## CWF19L1 – CWF19-like protein 1, Sus scrofa

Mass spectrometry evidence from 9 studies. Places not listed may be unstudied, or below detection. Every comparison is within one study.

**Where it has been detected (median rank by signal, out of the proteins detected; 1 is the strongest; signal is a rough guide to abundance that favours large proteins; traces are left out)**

peripheral blood mononuclear cells; #800 of 2800 (1 study)
pancreatic ductal organoids; #3300 of 8300 (1 study)
pancreas; #3000 of 6500 (2 studies, 2600 to 3300)
pituitary gland; #3100 of 6400 (1 study)
granulosa cells; #2900 of 4300 (1 study)
anterior pituitary cells; #3800 of 6400 (1 study)
right ventricle; #3400 of 5000 (1 study)
left atrium; #3600 of 5200 (1 study)
right atrium; #3600 of 5200 (1 study)
lung; #4200 of 6100 (1 study)